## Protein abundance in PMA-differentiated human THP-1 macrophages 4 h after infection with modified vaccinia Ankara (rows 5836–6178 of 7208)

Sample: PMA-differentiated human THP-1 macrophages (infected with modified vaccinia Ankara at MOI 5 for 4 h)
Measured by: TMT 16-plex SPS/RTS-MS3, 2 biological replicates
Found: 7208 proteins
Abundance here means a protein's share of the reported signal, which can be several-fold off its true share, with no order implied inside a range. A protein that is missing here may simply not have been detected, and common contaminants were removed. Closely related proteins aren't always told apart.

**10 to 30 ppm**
ABCC10 – ATP-binding cassette sub-family C member 10
ABCD4 – Lysosomal cobalamin transporter ABCD4
ABT1 – Activator of basal transcription 1
ACSS3 – Acyl-CoA synthetase short-chain family member 3, mitochondrial
ACTR1B – Beta-centractin
ADCY9 – Adenylate cyclase type 9
AGA – N(4)-(beta-N-acetylglucosaminyl)-L-asparaginase
AHDC1 – Transcription factor Gibbin
AIFM2 – Ferroptosis suppressor protein 1
AIRIM – AFG2-interacting ribosome maturation factor
AMACR – Alpha-methylacyl-CoA racemase
ANKRD10 – Ankyrin repeat domain-containing protein 10
ANKRD16 – Ankyrin repeat domain-containing protein 16
ANKRD46 – Ankyrin repeat domain-containing protein 46
AP1G2 – AP-1 complex subunit gamma-like 2
AP5B1 – AP-5 complex subunit beta-1
AP5M1 – AP-5 complex subunit mu-1
APPL2 – DCC-interacting protein 13-beta
ARIH2 – E3 ubiquitin-protein ligase ARIH2
ARL2BP – ADP-ribosylation factor-like protein 2-binding protein
ARL5B – ADP-ribosylation factor-like protein 5B
ARNT – Aryl hydrocarbon receptor nuclear translocator
ASB6 – Ankyrin repeat and SOCS box protein 6
ASH1L – Histone-lysine N-methyltransferase ASH1L
ATP10D – Phospholipid-transporting ATPase VD
ATP9A – Probable phospholipid-transporting ATPase IIA
BCLAF3 – BCLAF1 and THRAP3 family member 3
BDH2 – Dehydrogenase/reductase SDR family member 6
BLOC1S5 – Biogenesis of lysosome-related organelles complex 1 subunit 5
BRF1 – Transcription factor IIIB 90 kDa subunit
C11orf68 – UPF0696 protein C11orf68
C19orf53 – Leydig cell tumor 10 kDa protein homolog
C2orf49 – Ashwin
C6orf120 – UPF0669 protein C6orf120
CAB39L – Calcium-binding protein 39-like
CAMK2G – Calcium/calmodulin-dependent protein kinase type II subunit gamma
CASC3 – Protein CASC3
CBLL1 – E3 ubiquitin-protein ligase Hakai
CCDC124 – Coiled-coil domain-containing protein 124
CCDC126 – Coiled-coil domain-containing protein 126
CCL20 – C-C motif chemokine 20
CCNH – Cyclin-H
CD14 – Monocyte differentiation antigen CD14
CD4 – T-cell surface glycoprotein CD4
CD99L2 – CD99 antigen-like protein 2
CDH2 – Cadherin-2
CEBPD – CCAAT/enhancer-binding protein delta
CEP192 – Centrosomal protein of 192 kDa
CEP57L1 – Centrosomal protein CEP57L1
CEP76 – Centrosomal protein of 76 kDa
CES3 – Carboxylesterase 3
CETN3 – Centrin-3
CHCHD1 – Small ribosomal subunit protein mS37
CHLSN – Protein cholesin
CIT – Citron Rho-interacting kinase
CLEC5A – C-type lectin domain family 5 member A
CLN5 – Bis(monoacylglycero)phosphate synthase CLN5
CLP1 – Polyribonucleotide 5'-hydroxyl-kinase Clp1
CMIP – C-Maf-inducing protein
CNOT10 – CCR4-NOT transcription complex subunit 10
COA1 – Cytochrome c oxidase assembly factor 1 homolog
COA4 – Cytochrome c oxidase assembly factor 4 homolog, mitochondrial
COG8 – Conserved oligomeric Golgi complex subunit 8
COL1A1 – Collagen alpha-1(I) chain
COP1 – E3 ubiquitin-protein ligase COP1
COPRS – Coordinator of PRMT5 and differentiation stimulator
COQ8B – Atypical kinase COQ8B, mitochondrial
CPN1 – Carboxypeptidase N catalytic chain
CPS1 – Carbamoyl-phosphate synthase [ammonia], mitochondrial
CRBN – Protein cereblon
CRTC1 – CREB-regulated transcription coactivator 1
CSF1R – Macrophage colony-stimulating factor 1 receptor
CSRP2 – Cysteine and glycine-rich protein 2
CXXC1 – CXXC-type zinc finger protein 1
CYBA – Cytochrome b-245 light chain
DALRD3 – DALR anticodon-binding domain-containing protein 3
DCUN1D4 – DCN1-like protein 4
DEGS1 – Sphingolipid delta(4)-desaturase DES1
DENND5B – DENN domain-containing protein 5B
DES – Desmin
DHRS4L1 – Putative dehydrogenase/reductase SDR family member 4-like 1
DNAJC25 – DnaJ homolog subfamily C member 25
DNAJC5 – DnaJ homolog subfamily C member 5
DPAGT1 – UDP-N-acetylglucosamine--dolichyl-phosphate N-acetylglucosaminephosphotransferase
DPH1 – 2-(3-amino-3-carboxypropyl)histidine synthase subunit 1
DPH7 – Diphthine methyltransferase
DVL1 – Segment polarity protein dishevelled homolog DVL-1
EAF1 – ELL-associated factor 1
ECHDC2 – Enoyl-CoA hydratase domain-containing protein 2, mitochondrial
EEF1AKMT1 – EEF1A lysine methyltransferase 1
EEF2K – Eukaryotic elongation factor 2 kinase
ELL2 – RNA polymerase II elongation factor ELL2
ENGASE – Cytosolic endo-beta-N-acetylglucosaminidase
EPB41 – Protein 4.1
EPHA2 – Ephrin type-A receptor 2
ETNK1 – Ethanolamine kinase 1
ETV3 – ETS translocation variant 3
EXD2 – Exonuclease 3'-5' domain-containing protein 2
EYA3 – Protein phosphatase EYA3
F10 – Coagulation factor X
F3 – Tissue factor
FADD – FAS-associated death domain protein
FAM193A – Protein FAM193A
FAM83G – Protein FAM83G
FAM98C – Protein FAM98C
FBXO11 – F-box only protein 11
FERMT1 – Fermitin family homolog 1
FLI1 – Friend leukemia integration 1 transcription factor
FN1 – Fibronectin
FNIP1 – Folliculin-interacting protein 1
FSD1L – FSD1-like protein
FUCA2 – Plasma alpha-L-fucosidase
FZR1 – Fizzy-related protein homolog
GDPD1 – Lysophospholipase D GDPD1
GFER – FAD-linked sulfhydryl oxidase ALR
GLT8D1 – Glycosyltransferase 8 domain-containing protein 1
GTF2H4 – General transcription factor IIH subunit 4
GYG2 – Glycogenin-2
HAUS1 – HAUS augmin-like complex subunit 1
HCCS – Holocytochrome c-type synthase
HDAC10 – Polyamine deacetylase HDAC10
HDHD3 – Haloacid dehalogenase-like hydrolase domain-containing protein 3
HEMK2 – Methyltransferase HEMK2
HERC3 – Probable E3 ubiquitin-protein ligase HERC3
HMCES – Abasic site processing protein HMCES
HMGXB3 – HMG domain-containing protein 3
HOMER2 – Homer protein homolog 2
HPS1 – BLOC-3 complex member HPS1
HSD3B7 – 3 beta-hydroxysteroid dehydrogenase type 7
IBA57 – Iron-sulfur cluster assembly factor IBA57, mitochondrial
ICAM5 – Intercellular adhesion molecule 5
IER3IP1 – Immediate early response 3-interacting protein 1
IFRD1 – Interferon-related developmental regulator 1
IFT88 – Intraflagellar transport protein 88 homolog
IGF2 – Insulin-like growth factor 2
IKBKE – Inhibitor of nuclear factor kappa-B kinase subunit epsilon
INO80 – Chromatin-remodeling ATPase INO80
INPP4B – Inositol polyphosphate 4-phosphatase type II
IPO13 – Importin-13
IRF3 – Interferon regulatory factor 3
KAT6A – Histone acetyltransferase KAT6A
KDM6B – Lysine-specific demethylase 6B
KIAA1143 – Uncharacterized protein KIAA1143
KMO – Kynurenine 3-monooxygenase
KRIT1 – Krev interaction trapped protein 1
LANCL3 – LanC-like protein 3
LDB1 – LIM domain-binding protein 1
LPIN3 – Phosphatidate phosphatase LPIN3
LRIG2 – Leucine-rich repeats and immunoglobulin-like domains protein 2
LRP2 – Low-density lipoprotein receptor-related protein 2
LRRC8E – Volume-regulated anion channel subunit LRRC8E
LRRK1 – Leucine-rich repeat serine/threonine-protein kinase 1
LSM3 – U6 snRNA-associated Sm-like protein LSm3
LSM5 – U6 snRNA-associated Sm-like protein LSm5
LZTR1 – Leucine-zipper-like transcriptional regulator 1
MAD2L2 – Mitotic spindle assembly checkpoint protein MAD2B
MADD – MAP kinase-activating death domain protein
MAK16 – Protein MAK16 homolog
MAN1A2 – Mannosyl-oligosaccharide 1,2-alpha-mannosidase IB
MAP1LC3B – Microtubule-associated protein 1 light chain 3 beta
MAPK7 – Mitogen-activated protein kinase 7
MAPK8 – Mitogen-activated protein kinase 8
MAPKAPK5 – MAP kinase-activated protein kinase 5
MAPKBP1 – Mitogen-activated protein kinase-binding protein 1
MARCHF6 – E3 ubiquitin-protein ligase MARCHF6
MAST4 – Microtubule-associated serine/threonine-protein kinase 4
MCEMP1 – Mast cell-expressed membrane protein 1
MEAF6 – Chromatin modification-related protein MEAF6
MED31 – Mediator of RNA polymerase II transcription subunit 31
MFHAS1 – Malignant fibrous histiocytoma-amplified sequence 1
MGME1 – Mitochondrial genome maintenance exonuclease 1
MGST3 – Glutathione S-transferase 3, mitochondrial
MLLT1 – Protein ENL
MRPS11 – Small ribosomal subunit protein uS11m
MRPS12 – Small ribosomal subunit protein uS12m
MSRB2 – Methionine-R-sulfoxide reductase B2, mitochondrial
MTARC2 – Mitochondrial amidoxime reducing component 2
MTCL1 – Microtubule cross-linking factor 1
MVA025 – DNA nicking-joining enzyme from Vaccinia virus
MVA131L – Virion membrane protein A21 from Vaccinia virus
MVA133R – Holliday junction resolvase from Vaccinia virus
NAA80 – N-alpha-acetyltransferase 80
NAAA – N-acylethanolamine-hydrolyzing acid amidase
NADK – NAD kinase
NBR1 – Next to BRCA1 gene 1 protein
NCAPH2 – Condensin-2 complex subunit H2
NDST2 – Bifunctional heparan sulfate N-deacetylase/N-sulfotransferase 2
NDUFAB1 – Acyl carrier protein, mitochondrial
NDUFS4 – NADH dehydrogenase [ubiquinone] iron-sulfur protein 4, mitochondrial
NECTIN3 – Nectin-3
NEK1 – Serine/threonine-protein kinase Nek1
NEK3 – Serine/threonine-protein kinase Nek3
NME6 – Nucleoside diphosphate kinase 6
NPEPL1 – Probable aminopeptidase NPEPL1
NRBP2 – Nuclear receptor-binding protein 2
NRP2 – Neuropilin-2
OGFOD1 – Prolyl 3-hydroxylase OGFOD1
OPHN1 – Oligophrenin-1
OXLD1 – Oxidoreductase-like domain-containing protein 1
PACS2 – Phosphofurin acidic cluster sorting protein 2
PAPOLG – Poly(A) polymerase gamma
PARD6B – Partitioning defective 6 homolog beta
PBK – Lymphokine-activated killer T-cell-originated protein kinase
PBLD – Phenazine biosynthesis-like domain-containing protein
PCDHGC3 – Protocadherin gamma-C3
PDCD2L – Programmed cell death protein 2-like
PDE1B – Dual specificity calcium/calmodulin-dependent 3',5'-cyclic nucleotide phosphodiesterase 1B
PDE6D – Retinal rod rhodopsin-sensitive cGMP 3',5'-cyclic phosphodiesterase subunit delta
PHF10 – PHD finger protein 10
PHF23 – PHD finger protein 23
PHKG2 – Phosphorylase b kinase gamma catalytic chain, liver/testis isoform
PIGK – GPI-anchor transamidase
PITHD1 – PITH domain-containing protein 1
PITPNM2 – Membrane-associated phosphatidylinositol transfer protein 2
PLEKHG2 – Pleckstrin homology domain-containing family G member 2
PLEKHG4 – Puratrophin-1
PLSCR1 – Phospholipid scramblase 1
PMS2 – Mismatch repair endonuclease PMS2
POLR2D – DNA-directed RNA polymerase II subunit RPB4
POLR3E – DNA-directed RNA polymerase III subunit RPC5
POM121C – Nuclear envelope pore membrane protein POM 121C
POT1 – Protection of telomeres protein 1
PPP1R12C – Protein phosphatase 1 regulatory subunit 12C
PPP1R3D – Protein phosphatase 1 regulatory subunit 3D
PPP2R2D – Serine/threonine-protein phosphatase 2A 55 kDa regulatory subunit B delta isoform
PRDM1 – PR domain zinc finger protein 1
PRKD3 – Serine/threonine-protein kinase D3
PRPF38A – Pre-mRNA-splicing factor 38A
PTMS – Parathymosin
PTPRA – Receptor-type tyrosine-protein phosphatase alpha
PXMP2 – Peroxisomal membrane protein 2
R3HCC1 – R3H and coiled-coil domain-containing protein 1
RABIF – Guanine nucleotide exchange factor MSS4
RAD9A – Cell cycle checkpoint control protein RAD9A
RANBP10 – Ran-binding protein 10
RASSF4 – Ras association domain-containing protein 4
RASSF5 – Ras association domain-containing protein 5
RBFOX2 – RNA binding protein fox-1 homolog 2
RBMXL1 – RNA binding motif protein, X-linked-like-1
RC3H1 – Roquin-1
RCC1L – RCC1-like G exchanging factor-like protein
RCCD1 – RCC1 domain-containing protein 1
RFXANK – DNA-binding protein RFXANK
RHBDF2 – Inactive rhomboid protein 2
RIC8B – Chaperone Ric-8B
RNASEH2C – Ribonuclease H2 subunit C
RNF10 – E3 ubiquitin-protein ligase RNF10
RNF11 – RING finger protein 11
RNF169 – E3 ubiquitin-protein ligase RNF169
RPP14 – Ribonuclease P protein subunit p14
RRN3 – RNA polymerase I-specific transcription initiation factor RRN3
RYBP – RING1 and YY1-binding protein
SASH3 – SAM and SH3 domain-containing protein 3
SCAPER – S phase cyclin A-associated protein in the endoplasmic reticulum
SENP6 – Sentrin-specific protease 6
SENP7 – Sentrin-specific protease 7
SERINC1 – Serine incorporator 1
SESN1 – Sestrin-1
SFT2D3 – Vesicle transport protein SFT2C
SGTB – Small glutamine-rich tetratricopeptide repeat-containing protein beta
SH3TC1 – SH3 domain and tetratricopeptide repeat-containing protein 1
SHQ1 – Protein SHQ1 homolog
SIRT1 – NAD-dependent protein deacetylase sirtuin-1
SIRT7 – NAD-dependent protein deacetylase sirtuin-7
SLBP – Histone RNA hairpin-binding protein
SLC1A4 – Neutral amino acid transporter A
SLC2A3 – Solute carrier family 2, facilitated glucose transporter member 3
SLC35E1 – Solute carrier family 35 member E1
SMCR8 – Guanine nucleotide exchange protein SMCR8
SMPD1 – Sphingomyelin phosphodiesterase
SMURF1 – E3 ubiquitin-protein ligase SMURF1
SMURF2 – E3 ubiquitin-protein ligase SMURF2
SNAPC3 – snRNA-activating protein complex subunit 3
SNX16 – Sorting nexin-16
SORBS3 – Vinexin
SRSF10 – Serine/arginine-rich splicing factor 10
SSX2IP – Afadin- and alpha-actinin-binding protein
STARD3 – StAR-related lipid transfer protein 3
STAT5B – Signal transducer and activator of transcription 5B
STEAP3 – Metalloreductase STEAP3
STK16 – Serine/threonine-protein kinase 16
STX16 – Syntaxin-16
SUFU – Suppressor of fused homolog
SZRD1 – SUZ RNA-binding domain-containing
TADA1 – Transcriptional adapter 1
TAF1B – TATA box-binding protein-associated factor RNA polymerase I subunit B
TARBP2 – RISC-loading complex subunit TARBP2
TBC1D12 – TBC1 domain family member 12
TBC1D14 – TBC1 domain family member 14
TFEB – Transcription factor EB
THNSL1 – Threonine synthase-like 1
TICAM1 – TIR domain-containing adapter molecule 1
TIMM10B – Mitochondrial import inner membrane translocase subunit Tim10 B
TIMM23B – Mitochondrial import inner membrane translocase subunit Tim23B
TIMM8B – Mitochondrial import inner membrane translocase subunit Tim8 B
TK1 – Thymidine kinase, cytosolic
TLE3 – Transducin-like enhancer protein 3
TLL2 – Tolloid-like protein 2
TMEM126A – Transmembrane protein 126A
TMEM33 – Transmembrane protein 33
TMEM97 – Sigma intracellular receptor 2
TNIP1 – TNFAIP3-interacting protein 1
TNK2 – Activated CDC42 kinase 1
TOM1L2 – TOM1-like protein 2
TOP3A – DNA topoisomerase 3-alpha
TRAF7 – E3 ubiquitin-protein ligase TRAF7
TRIM41 – E3 ubiquitin-protein ligase TRIM41
TRPT1 – tRNA 2'-phosphotransferase 1
TTC33 – Tetratricopeptide repeat protein 33
TTK – Dual specificity protein kinase TTK
TUBG1 – Tubulin gamma-1 chain
TUBGCP5 – Gamma-tubulin complex component 5
TWNK – Twinkle mtDNA helicase
TXNIP – Thioredoxin-interacting protein
UBE2A – Ubiquitin-conjugating enzyme E2 A
UBE2L6 – Ubiquitin/ISG15-conjugating enzyme E2 L6
UBL5 – Ubiquitin-like protein 5
UIMC1 – BRCA1-A complex subunit RAP80
ULK1 – Serine/threonine-protein kinase ULK1
USP28 – Ubiquitin carboxyl-terminal hydrolase 28
UVSSA – UV-stimulated scaffold protein A
VAMP4 – Vesicle-associated membrane protein 4
VAT1L – Synaptic vesicle membrane protein VAT-1 homolog-like
VHL – von Hippel-Lindau disease tumor suppressor
VMP1 – Vacuole membrane protein 1
VPS54 – Vacuolar protein sorting-associated protein 54
VTI1A – Vesicle transport through interaction with t-SNAREs homolog 1A
WBP4 – WW domain-binding protein 4
WDR20 – WD repeat-containing protein 20
WDR45 – WD repeat domain phosphoinositide-interacting protein 4
WDR46 – WD repeat-containing protein 46
WWP2 – NEDD4-like E3 ubiquitin-protein ligase WWP2
ZBTB7A – Zinc finger and BTB domain-containing protein 7A
ZCCHC2 – Zinc finger CCHC domain-containing protein 2
ZCCHC9 – Zinc finger CCHC domain-containing protein 9
ZCRB1 – Zinc finger CCHC-type and RNA-binding motif-containing protein 1
ZFHX3 – Zinc finger homeobox protein 3
ZFP36 – mRNA decay activator protein ZFP36
ZNF143 – Zinc finger protein 143
ZNF280D – Zinc finger protein 280D
ZNF830 – Zinc finger protein 830
ZNRD2 – Protein ZNRD2
ZSWIM8 – Zinc finger SWIM domain-containing protein 8